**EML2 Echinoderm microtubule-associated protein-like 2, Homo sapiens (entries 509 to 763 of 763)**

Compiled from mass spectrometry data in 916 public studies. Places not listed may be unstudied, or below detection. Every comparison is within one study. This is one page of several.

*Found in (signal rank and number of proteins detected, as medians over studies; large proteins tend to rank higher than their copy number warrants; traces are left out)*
H1299 cells  rank 4000 of 7500 (2 studies, 3200 to 4800)
OECM-1 cells  rank 3800 of 6700 (1 study)
IMR-90 cells  rank 4000 of 7500 (1 study)
IGROV1 cells  rank 3300 of 5200 (1 study)
iPSC-derived cardiomyocytes  rank 3700 of 6200 (5 studies, 2200 to 5800)
MD55A3 cells  rank 4100 of 7700 (1 study)
GP2d cells  rank 3700 of 6200 (1 study)
high-grade glioma  rank 3200 of 4600 (1 study)
fibroblasts (Homo sapiens with human cytomegalovirus)  rank 3800 of 6600 (1 study)
DU145 cells  rank 3700 of 6200 (2 studies, 3500 to 3900)
MOLT-4 cells  rank 3500 of 5600 (2 studies, 3500 to 3600)
H4 cells  rank 3400 of 5100 (1 study)
HepG2 cells  rank 4200 of 7800 (9 studies, middle half 3600 to 4700)
liver endothelial cells  rank 4400 of 8400 (1 study)
osteosarcoma cells  rank 4000 of 7100 (1 study)
SK-OV-3 cells  rank 3300 of 4900 (1 study)
lentoid bodies  rank 4500 of 8700 (1 study)
PANC-1 cells  rank 4200 of 7800 (3 studies, 3500 to 4300)
BLM cells  rank 4200 of 7700 (1 study)
A549-ACE2 cells  rank 3800 of 6300 (1 study)
induced hepatocytes  rank 3700 of 5900 (1 study)
CaOV3 cells  rank 3400 of 5000 (1 study)
SD-1 cells  rank 3700 of 5700 (1 study)
HFFF-TERT fibroblasts (Homo sapiens with human cytomegalovirus)  rank 3700 of 5800 (1 study)
dermal microvascular endothelial cells  rank 4000 of 6700 (2 studies, 4000 to 4100)
LS174T cells  rank 3800 of 6000 (1 study)
Huh7 cells  rank 4300 of 7700 (6 studies, 1800 to 5400)
DKFZ-BT66 cells  rank 3700 of 5700 (1 study)
HAP1 cells  rank 4200 of 7200 (7 studies, 2000 to 5500)
MFM223 and MDA-MB-231 cells  rank 4100 of 6900 (1 study)
pelvis bone marrow  rank 3700 of 5500 (1 study)
SK-MEL-147 cells  rank 4500 of 8000 (1 study)
AMO-1 cells  rank 3600 of 5300 (1 study)
endothelial colony forming cells  rank 4600 of 8300 (1 study)
OVCAR-8 cells  rank 4000 of 6300 (2 studies, 3400 to 4600)
HT-1080 cells  rank 4700 of 8500 (2 studies, 4100 to 5300)
HEL cells  rank 3800 of 5500 (1 study)
U2OS cells  rank 4700 of 8200 (2 studies, 4200 to 5100)
cerebral organoids  rank 4400 of 7200 (4 studies, 1200 to 5000)
HUVEC  rank 4600 of 7900 (2 studies, 4300 to 4900)
T-ALL cells  rank 4500 of 7500 (1 study)
OCI-AML5 cells  rank 4000 of 5900 (1 study)
1321N1 cells  rank 5500 of 11000 (1 study)
SET-2 cells  rank 4100 of 5900 (1 study)
QBI-293 cells  rank 4400 of 7000 (1 study)
hTERT RPE-1 cells  rank 4700 of 7800 (2 studies, 3700 to 5800)
embryoid bodies  rank 5300 of 9500 (1 study)
RKO cells  rank 4500 of 7000 (1 study)
SEM cells  rank 4900 of 8100 (1 study)
KBM-7 cells  rank 4800 of 7500 (1 study)
SKOV3-IP1 cells  rank 4400 of 6300 (1 study)
cardiac endothelial cells  rank 5000 of 8400 (1 study)
Huh7 cells (Homo sapiens with SARS coronavirus)  rank 4500 of 6500 (1 study)
aortic endothelial cells  rank 5200 of 8600 (1 study)
NCI-H660 cells  rank 5400 of 9500 (1 study)
T-REx-293 cells  rank 5400 of 8900 (1 study)
iPSC-derived endothelial cells  rank 4700 of 6700 (1 study)
SH-SY5Y cells  rank 5300 of 8700 (3 studies, 3500 to 5800)
N/TERT-1 keratinocytes  rank 4700 of 6900 (1 study)
blood outgrowth endothelial cells  rank 5300 of 8300 (1 study)
induced pluripotent stem cells  rank 5000 of 7200 (1 study)
lung endothelial cells  rank 5500 of 8500 (1 study)
brain endothelial cells  rank 5600 of 8500 (1 study)
Flp-In T-REx 293 cells  rank 5600 of 8300 (1 study)
iPSC-derived neural cells  rank 5500 of 8300 (1 study)
kidney endothelial cells  rank 5900 of 8500 (1 study)

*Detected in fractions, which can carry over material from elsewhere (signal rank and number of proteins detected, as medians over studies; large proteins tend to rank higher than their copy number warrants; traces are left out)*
MDA-MB-231 cells, exosomes  rank 77 of 530 (1 study)
bronchoalveolar lavage fluid, depleted of abundant proteins  rank 230 of 1700 (1 study)
retina, extracellular vesicles  rank 210 of 1300 (1 study)
BxPC-3 cells, culture medium  rank 330 of 2600 (1 study)
LS1034 cells, culture medium  rank 520 of 5700 (1 study)
retina, lysis buffer extract  rank 490 of 4400 (1 study)
DiFi cells, supermeres  rank 260 of 1100 (2 studies, 160 to 360)
seminal plasma, extracellular vesicles  rank 380 of 2200 (1 study)
K562 cells, extracellular vesicles  rank 290 of 1200 (1 study)
brain microvascular endothelial cells, extracellular vesicles  rank 370 of 1500 (1 study)
pancreatic ductal adenocarcinoma cells, secretome  rank 590 of 3100 (1 study)
retina, RIPA buffer extract  rank 740 of 4600 (1 study)
fibroblasts, cytosol (Homo sapiens with Murine respirovirus)  rank 900 of 5900 (1 study)
fibroblasts, cytosol  rank 1000 of 6100 (1 study)
mesenchymal stromal cells, extracellular vesicles  rank 630 of 2200 (1 study)
HBEC34-KT cells, culture medium  rank 980 of 5000 (1 study)
angular gyrus, sarkosyl-insoluble fraction  rank 870 of 4000 (1 study)
MDA-MB-468 cells, culture medium  rank 690 of 2400 (1 study)
liver, RIPA-soluble fraction  rank 670 of 2200 (1 study)
SW480 cells, culture medium  rank 1000 of 5100 (1 study)
pancreatic cancer cell lines, culture medium  rank 1000 of 4100 (1 study)
iPSC-derived astrocytes, culture medium  rank 880 of 3100 (1 study)
lung cancer cell lines, culture medium  rank 1100 of 4100 (1 study)
HEK293T cells, extracellular vesicles  rank 1200 of 4200 (1 study)
cancer-associated fibroblasts, culture medium  rank 1100 of 4100 (1 study)
engineered vascular tissue, soluble extract  rank 1700 of 8100 (1 study)
spinal cord, synaptoneurosomes  rank 1500 of 5500 (1 study)

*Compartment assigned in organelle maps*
cytosol  Flp-In 293 cells, U2OS cells, HEK293 cells, SGBS adipocytes, SGBS preadipocytes, iPSC-CMs, CFBE41o- cells, A549 cells

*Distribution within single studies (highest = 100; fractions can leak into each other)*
RERF-LC-KJ cells 100, PC-3 cells 6
HCC70 cells 100, SK-BR-3 cells 50, HCC1954 cells 50, HCC1937 cells 46, down to HCC1187 cells 23
HCC1143 cells 100, HCC38 cells 78, T47D cells 62, SUM149PT cells 55, down to MDA-MB-157 cells 36
foreskin fibroblasts 100, induced pluripotent stem cells 17, embryoid bodies 16
HT-29 cells 100, induced pluripotent stem cells 15, RKO cells 13
foreskin fibroblasts 100, embryoid bodies 36, embryonic stem cells 36
foreskin fibroblasts 100, embryoid bodies 74, embryonic stem cells 50
MV4-11 cells 100, MM1 cells 65, MOLM-13 cells 63, UT-7 cells 59, down to RS4;11 cells 8
A375 cells 100, G-361 cells 87, SH-4 cells 55, RPMI-7951 cells 45, down to SK-MEL-1 cells 36
TALL-104 cells 100, COG-LL-356h cells 54, CCRF-SB cells 54, PEER cells 50, down to 697 cells 14
TT cells 100, COR-L24 cells 32, KYSE-270 cells 16, SU.86.86 cells 11
adipocytes 100, white adipose tissue 88, stromal vascular fraction 48
HCT116 cells 100, HEK293T cells 31, RPE1 cells 26, U2OS cells 24
SNU-387 cells 100, PLC/PRF/5 cells 56, Hep3B cells 51, Huh7 cells 44, down to SNU-182 cells 4
NCI-H2030 cells 100, A431 cells 81, K562 cells 61, MCF7 cells 40, down to NCI-H1975 cells 4
SW1990 cells 100, HPAC cells 89, Panc 10.05 cells 57, AsPC-1 cells 29, down to PANC-1 cells 16
MCF7 cells 100, Jurkat cells 72, A549 cells 42, LNCaP cells 38, down to RKO cells 8
SNU-387 cells 100, PLC/PRF/5 cells 55, Hep3B cells 51, Huh7 cells 44, down to SNU-182 cells 4
NCI-H1437 cells culture medium 100, NCI-H23 cells culture medium 85, NCI-H1975 cells culture medium 38
KURAMOCHI cells 100, A2780 cells 55, OVSAHO cells 32, ES-2 cells 28, down to JHOC-5 cells 13
MCF10A cells 100, MDA-MB-231 cells 54, BT-549 cells 3
fractions of MDA-MB-231 cells: small extracellular vesicles 100, large extracellular vesicles 68, motile vesicles 48, blebbisomes 41

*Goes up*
PeS-9 (4 µM, 48 h) vs DMSO vehicle [human 22Rv1 prostate cancer cells]: quantified only in PeS-9 48 h (n=3)
bleomycin (60 ug/mL, 72 h) vs DMSO control [human A549 lung adenocarcinoma cells]: 2× (n=5)
cisplatin vs dimethylformamide vehicle [human A549 lung carcinoma cells]: 1.6× (n=5)
SARS-CoV-2 infection (24 h) vs mock [human Calu-3 cells]: 2.1× (n=3)
differentiated cells vs stem cells [differentiated epithelial cells of human colon organoids grown in vitro vs stem cells of human colon organoids grown in vitro]: 1.6× (n=3)
cortical organoids (IDMA medium) vs undifferentiated iPSCs [10-week cortical organoids differentiated from human induced pluripotent stem cells vs human induced pluripotent stem cells (UCLiOO017-A-1 line)]: 2.5× (n=3)
60 days of differentiation vs undifferentiated stem cells [human neocortex-derived neuroepithelial stem cell cultures]: 1.9× (n=3)
120 days of differentiation vs undifferentiated stem cells [human neocortex-derived neuroepithelial stem cell cultures]: 3× (n=2)
rosiglitazone vs solvent control [adipocytes differentiated in culture from stromal vascular fraction cells of human subcutaneous adipose tissue]: 1.9× (n=7)
20 µM berberine vs DMSO control [human DLD-1 colon cancer cells]: 2.7× (n=3, technical repeats)
embryoid body differentiation vs undifferentiated stem cells [embryoid bodies differentiated from human HS980 embryonic stem cells vs human HS980 embryonic stem cells]: 1.4× (n=3)
doxycycline-induced EWSR1-FLI1 knockdown vs untreated [human EW-7 Ewing sarcoma cells with doxycycline-inducible EWSR1-FLI1 shRNA]: 2.2× (n=3)
cerebral amyloid angiopathy vs non-demented controls (Braak 0-3) [frontal cortex tissue homogenates from human donors]: 1.6× (n=5)
COX6B1 knockout vs wild type [human HEK293 cells]: 2.1× (n=3)
ATP5F1B knockout vs wild type [human HEK293 cells]: 2.3× (n=3)
SDHA knockout vs control [human HEK293 cells]: 2× (n=3)
doxycycline-induced SPG7 E409Q vs uninduced (DMSO) [human HEK cells with inducible His-tagged SPG7]: 1.6× (n=5)
chronic heat stress 39 °C for 1 day vs 37 °C, Hsp90α knockout [human HEK293T cells]: 1.6× (n=3)
chronic heat stress 39 °C for 4 days vs 37 °C, Hsp90α knockout [human HEK293T cells]: 1.9× (n=3)
chronic heat stress 39 °C for 1 day vs 37 °C, Hsp90β knockout [human HEK293T cells]: 1.8× (n=3)
chronic heat stress 39 °C for 4 days vs 37 °C, Hsp90β knockout [human HEK293T cells]: 2.2× (n=3)
DMAC1 knockout vs wild type [human HEK293T cells]: 2× (n=3)
NDUFA8 knockout vs wild type [human HEK293T cells]: 1.5× (n=3)
venetoclax-azacitidine resistant subline vs parental [human HL-60 acute myeloid leukemia cells]: 2.2× (n=4)
sodium butyrate (0.5 mM, 5 days) vs undifferentiated [human HL-60 clone 15 cells]: 1.8× (n=4)
sodium butyrate plus IL-5 (5 days) vs undifferentiated [human HL-60 clone 15 cells]: 1.8× (n=4)
PHD2 and GSTP1 double knockout vs control [human HT29 colorectal cancer cells]: 2× (n=3)
SARS-CoV infection (48 h) vs mock [human Huh7 hepatoma cells]: 1.3× (n=3)
10 µM DUBTAC A1 (48 h) vs DMSO [human Huh7 cells]: 1.6× (n=3)
day 7 vs day 0 of differentiation [human imBMEP-A immortalized bone marrow erythroid progenitor cells]: 5.3× (n=8)
Inflachromene (5 days) vs untreated [proliferative early-passage human IMR90 lung fibroblasts]: 1.6× (n=3)
Ngn2-induced neurons (18 days) vs hiPSCs [human hiPSC-derived Ngn2-induced neurons vs human hiPSCs]: 12× (n=2)
day 8 vs day 0 of neuronal differentiation [H9 human embryonic stem cells differentiating into induced neurons by NGN2 induction]: 1.3× (n=2)
day 10 vs day 0 of neuronal differentiation [H9 human embryonic stem cells differentiating into induced neurons by NGN2 induction]: 1.8× (n=2)
day 12 vs day 0 of neuronal differentiation [H9 human embryonic stem cells differentiating into induced neurons by NGN2 induction]: 1.8× (n=2)
9 days of differentiation vs undifferentiated iPSCs [human iPSC-derived NGN2-induced glial-free excitatory neurons (igNeurons) differentiated from iPSCs]: 17× (n=3)
day 40 neurons vs undifferentiated iPSCs [human iPSC-derived NGN2-induced glial-free excitatory neurons (igNeurons) differentiated from iPSCs]: 130× (n=3)
day 7 of neuronal induction vs undifferentiated iPSCs [human iPSC-derived cells carrying doxycycline-inducible NGN2, cultured feeder-free]: 6.7× (n=3)
day 14 of neuronal induction vs undifferentiated iPSCs [human iPSC-derived cells carrying doxycycline-inducible NGN2, cultured feeder-free]: 4.9× (n=3)
pro-fibrotic conditions (no bFGF, higher seeding density) vs control (bFGF) [decellularized extracellular matrix deposited by iPSC-derived cardiac fibroblasts]: 2.8× (n=3)
day 60 vs day 5 of maturation, wild type [human iPSC-derived cardiomyocytes]: 8.1× (n=3)
day 60 vs day 5 of maturation, cTnC D65A mutant [human iPSC-derived cardiomyocytes]: 6.4× (n=3)
day 17 of differentiation vs day 0 [human induced pluripotent stem cells differentiated into keratinocytes in culture]: 7× (n=5)
day 3 of neuronal differentiation vs undifferentiated iPSCs [human KOLF2.1J iPSCs differentiated into neurons in culture]: 2.1× (n=5)
day 7 of neuronal differentiation vs undifferentiated iPSCs [human KOLF2.1J iPSCs differentiated into neurons in culture]: 4.2× (n=5)
day 10 of neuronal differentiation vs undifferentiated iPSCs [human KOLF2.1J iPSCs differentiated into neurons in culture]: 5.3× (n=5)
day 14 of neuronal differentiation vs undifferentiated iPSCs [human KOLF2.1J iPSCs differentiated into neurons in culture]: 5.3× (n=5); this study has 2 more such comparisons
day 4 of differentiation vs day 0 iPSCs [human Ff-I01 iPSCs differentiated into hepatocyte-like cells in 2D culture]: 2.3× (n=2)
day 21 of differentiation vs day 0 iPSCs [human Ff-I01 iPSCs differentiated into hepatocyte-like cells in 2D culture]: 1.6× (n=3)
CTL019 CAR-T cells (3 days) vs no CAR-T cells, non-targeting control [human JeKo-1 mantle cell lymphoma cells with CRISPR activation]: 1.8× (n=3)
PMA vs untreated, in SNORD98-inactivated cells [human K562 cells with SNORD98 gene inactivated]: 1.6× (n=4)
PMA vs untreated, in SNORD91A-inactivated cells [human K562 cells with SNORD91A gene inactivated]: 1.7× (n=4)
LIN28A overexpression vs empty vector [human K562 cells stably transduced with a lentiviral vector]: 1.4× (n=3)
chromophobe renal cell carcinoma tumour vs adjacent healthy kidney tissue [adjacent non-tumour kidney tissue from patients with chromophobe renal cell carcinoma]: 2.9× (n=10)
severe alcohol-related hepatitis vs healthy liver [RIPA-soluble protein fraction of human liver tissue]: 2× (n=11)
alcohol-related cirrhosis vs healthy liver [RIPA-soluble protein fraction of human liver tissue]: 1.5× (n=11)
10 nM R1881 vs ethanol vehicle [human LNCaP cells grown in charcoal-stripped serum medium]: 2.4× (n=3)
day 15 of differentiation vs day 0, wild type [human LUHMES cells differentiated towards neurons in culture]: quantified only in WT day 15 (n=3)
STARD7 shRNA knockdown vs control shRNA [human MCF7 breast cancer cells]: 1.8× (n=3)
long-term estrogen-deprived (LTED) vs parental, both serum-starved and unstimulated [human MCF7 breast cancer cells]: 3.6× (n=3)
long-term estrogen-deprived (LTED) cells in their own estrogen-free medium vs parental cells in normal medium [human MCF7 breast cancer cells]: 4.4× (n=3)
long-term estrogen deprivation vs parental regular medium [human MCF7 breast cancer cells]: 4.2× (n=3)
CD44 siRNA knockdown vs control [human MDA-MB-231 breast cancer cells]: 1.4× (n=3)
day 10 vs day 1 of differentiation, without IGF1 [primary human myotubes differentiated in culture from skeletal muscle myoblasts in serum-free medium]: 2× (n=4)
day 10 vs day 1 of differentiation, with IGF1 [primary human myotubes differentiated in culture from skeletal muscle myoblasts in serum-free medium]: 2.1× (n=4)
ALKAL2 with lorlatinib vs ALKAL2 alone, 24 h [human NB1 neuroblastoma cells]: 1.4× (n=2)
JWJ-01-306 (5 days) vs DMSO [human pancreatic ductal adenocarcinoma cells]: 1.9× (n=3)
sotorasib plus JWJ-01-306 vs sotorasib alone (5 days) [human pancreatic ductal adenocarcinoma cells]: 1.6× (n=3)
day 59 duct-like organoids vs day 13 pancreatic progenitors [pancreatic cells differentiated in vitro from human embryonic stem cell line HUES8]: 2.5× (n=3)
5 uM brequinar (7 days) vs DMSO [human PaTu-8902 pancreatic cancer cells]: 1.6× (n=3)
long-term zinc treatment vs untreated [human PC-3 prostate cancer cells]: 1.7× (n=3)
compound T (48 h) vs DMSO [human PC3 cells]: 1.9× (n=3)
ZNF217 knockout vs wild type [human RC-K8 lymphoma cell clones]: 1.7× (n=4)
day 8 vs day 0 of neuronal induction, 2D culture [human ReNcell neural stem cells differentiated into neurons]: 1.7× (n=2)
day 18 vs day 0 of neuronal induction, 2D culture [human ReNcell neural stem cells differentiated into neurons]: 2.1× (n=2)
miR-143 mimic vs scrambled control miRNA [primary human retinal endothelial cells]: 1.5× (n=4)
hypoxia vs normoxia, both at pH 6.4 [human SW1222 colorectal cancer cells]: 1.8× (n=3)
acidic pH 6.4 vs pH 7.4, both in hypoxia [human SW1222 colorectal cancer cells]: 1.9× (n=3)
Semliki Forest virus infection vs mock [human THP-1 cells]: 2.1× (n=4)
2% DMSO vs N2B27 medium without DMSO [human naive pluripotent stem cells differentiated in 2D culture toward trophectoderm]: 1.7×

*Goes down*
long-term zinc treatment vs untreated [human 22Rv1 prostate cancer cells]: 1.9× (n=3)
22Rv1 prostate cancer cells vs benign RWPE-1 cells, both in MEM [human 22Rv1 prostate cancer cells vs human RWPE-1 benign prostate epithelial cells]: 1.9× (n=3)
PTGES3 CRISPRi knockdown vs control sgRNA [human 22Rv1 prostate cancer cells expressing CRISPRi]: 2.4× (n=3)
EBV infection (2 days) vs uninfected [primary B cells isolated from human peripheral blood and cultured]: 1.6× (n=3)
EBV infection (4 days) vs uninfected [primary B cells isolated from human peripheral blood and cultured]: 2.7× (n=3)
EBV infection (7 days) vs uninfected [primary B cells isolated from human peripheral blood and cultured]: 2.6× (n=3)
EBV infection (14 days) vs uninfected [primary B cells isolated from human peripheral blood and cultured]: 1.9× (n=3)
EBV infection (28 days) vs uninfected [primary B cells isolated from human peripheral blood and cultured]: 1.6× (n=3)
BT-549 triple-negative breast cancer cells vs non-tumorigenic MCF-10A cells [human BT-549 breast cancer cells vs human MCF-10A breast epithelial cells]: 30× (n=9)
96 h after BCR stimulation vs before stimulation [primary chronic lymphocytic leukemia B cells from peripheral blood of patients, cultured ex vivo]: 2× (n=6)
toxic epidermal necrolysis vs healthy skin [pan-cytokeratin-positive keratinocytes laser-microdissected from FFPE skin biopsies of people]: 1.8× (n=5)
Barrett's esophagus vs normal esophagus [esophageal biopsies from humans]: 2.5× (n=5)
STIL vs FOXJ1-negative epithelium [laser-microdissected epithelial cells from human fallopian tube lesions and high-grade serous carcinoma]: 1.7× (n=8)
p53 signature vs FOXJ1-negative epithelium [laser-microdissected epithelial cells from human fallopian tube lesions and high-grade serous carcinoma]: 2× (n=5)
invasive carcinoma vs FOXJ1-negative epithelium [laser-microdissected epithelial cells from human fallopian tube lesions and high-grade serous carcinoma]: 1.9× (n=6)
MG132 (from 2 h after infection) vs no MG132, in vaccinia virus infection at 12 h [human HFFF-TERT fibroblasts]: 1.4× (n=3)
iPSC 201B7 vs parental dermal fibroblasts [human induced pluripotent stem cells 201B7 vs human dermal fibroblasts HDF1388 in culture]: 9.2× (n=3)
aneurysm tissue without thrombus vs control aorta [infrarenal abdominal aorta tissue from human adults]: 2.6× (n=5)
lesional vs non-lesional skin of psoriasis patients [laser-microdissected inner epidermis (excluding stratum corneum) of human skin biopsies]: 1.8× (n=8)
lesional psoriasis skin vs healthy control skin [laser-microdissected inner epidermis (excluding stratum corneum) of human skin biopsies]: 1.9× (n=8)
passage 0 vs day 17 of differentiation [human induced pluripotent stem cells differentiated into keratinocytes in culture]: 1.6× (n=5)
chronic BRAF-inhibitor resistant vs parental, both DMSO-treated [human K029A melanoma cells]: 1.4× (n=3)
hepatocellular carcinoma tumor vs adjacent non-tumorous liver [immune cell-depleted cell pellets (tumor, hepatocyte and stromal cells) from liver tissue of patients with hepatocellular carcinoma]: 1.9× (n=29)
LNCaP prostate cancer cells vs benign RWPE-1 cells, both in MEM [human LNCaP prostate cancer cells vs human RWPE-1 benign prostate epithelial cells]: 2.6× (n=3)
large cell neuroendocrine carcinoma vs adenocarcinoma [early-stage non-small cell lung cancer tumours]: 1.5× (n=10)
CX-5461 (18 h) vs untreated [human MDA-MB-231 breast cancer cells]: 1.6× (n=5)
BMH-21 (18 h) vs untreated [human MDA-MB-231 breast cancer cells]: 1.5× (n=5)
MDA-MB-231 triple-negative breast cancer cells vs non-tumorigenic MCF-10A cells [human MDA-MB-231 breast cancer cells vs human MCF-10A breast epithelial cells]: 1.9× (n=9)
PC3 prostate cancer cells vs benign RWPE-1 cells, both in MEM [human PC3 prostate cancer cells vs human RWPE-1 benign prostate epithelial cells]: 2.2× (n=3)
48 h after enzymatic dissociation vs undissociated monolayer [human induced pluripotent stem cell-derived retinal pigment epithelium monolayers]: 1.4× (n=3)
stage T2-T3 grade 3 vs stage Ta grade 1 tumours [urothelial bladder cancer tissue from patients]: 1.7× (n=6)

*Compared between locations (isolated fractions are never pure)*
late vs early endosomes, infected without amphotericin B [Homo sapiens A549 cells]: 1.6× higher (n=3)
primary adipocytes vs stromal vascular fraction [Homo sapiens]: 1.9× higher (n=7)
anion exchange early peak vs protein extract [guanidine-HCl extracts of thoracic aortic aneurysm tissue from patients]: 2.2× higher (n=3)
nucleus vs cytosol, resting cells [Homo sapiens CD4+ T cells]: 3.9× lower (n=3)
membrane/organelle fraction vs cytosol, resting cells [Homo sapiens CD4+ T cells]: 3.6× lower (n=3)
exomeres vs extracellular vesicle pellet, 2D culture [conditioned medium of human DiFi colorectal cancer cells]: quantified only in Exomere 2D (n=3)
supermeres vs extracellular vesicle pellet, 2D culture [conditioned medium of human DiFi colorectal cancer cells]: quantified only in Supermere 2D (n=3)
fibroblasts vs iPSCs [Homo sapiens]: 6× higher (n=3)
foreskin fibroblasts vs H9 embryonic stem cells [Homo sapiens]: 2.8× higher (n=3)
foreskin fibroblasts vs HS980 embryonic stem cells [Homo sapiens]: 1.9× higher (n=3)
tumor cell regions vs cancer-associated fibroblast regions [Homo sapiens]: 1.6× lower (n=3)
HCT116 vs HCT15 cells, both with BSA vehicle [Homo sapiens]: 5× higher (n=6)
nuclear fraction vs cytoplasmic fraction [Homo sapiens HEK293F cells]: quantified only in cytoplasm input (n=4)
HepG2 cells vs PH5CH hepatocytes [Homo sapiens]: 2.1× higher (n=3)
HT-29 cells vs iPSCs [Homo sapiens]: 6.3× higher (n=3)
hiPS cells vs HEK293 cells, both carrying inducible KRAB-dCas9 [Homo sapiens]: 5.6× lower (n=3)
KURAMOCHI vs OVSAHO cells [Homo sapiens]: 3.1× higher (n=6)
KURAMOCHI vs NIHOVCAR3 cells [Homo sapiens]: 4.7× higher (n=6)
KURAMOCHI vs CAOV3 cells [Homo sapiens]: 4× higher (n=6)
MCF-7 vs HEK293 cells [Homo sapiens]: 4.3× higher (n=3)
MoVes vs small EVs [extracellular vesicles from human MDA-MB-231 breast cancer cells]: 2× lower (n=3)
monocytes vs CD8+ T cells [Homo sapiens]: 2.1× lower (n=4)
islets vs exocrine tissue, non-pregnant [Homo sapiens]: 1.6× higher (n=6)
stroma vs tumor epithelium [Homo sapiens]: 2.2× lower (n=15)
type II vs type I fibers, before training [Homo sapiens skeletal muscle]: 1.9× lower (n=12)
type II vs type I fibers, before training [Homo sapiens skeletal muscle]: 2× lower (n=12)
fast-twitch vs slow-twitch fibers, before training [Homo sapiens skeletal muscle fibers]: 3.1× lower (n=5)
whole adipose tissue vs stromal vascular fraction [Homo sapiens]: 1.7× higher (n=7)